Title: MYO1D (Uncharacterized protein) in Gallus gallus

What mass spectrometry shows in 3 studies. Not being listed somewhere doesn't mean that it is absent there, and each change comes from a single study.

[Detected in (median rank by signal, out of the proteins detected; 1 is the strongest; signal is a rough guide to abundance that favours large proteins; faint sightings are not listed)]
embryonic fibroblasts	no. 1100 of 2300 (1 study)
liver	no. 2300 of 5300 (1 study)

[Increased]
chondrogenic micromass cultures from chicken embryonic limb bud chondroprogenitor cells | day 15 vs day 1 of chondrogenic culture | 7.6× (n=3)
chondrogenic micromass cultures from chicken embryonic limb bud chondroprogenitor cells | day 6 vs day 1 of chondrogenic culture | 4.3× (n=3)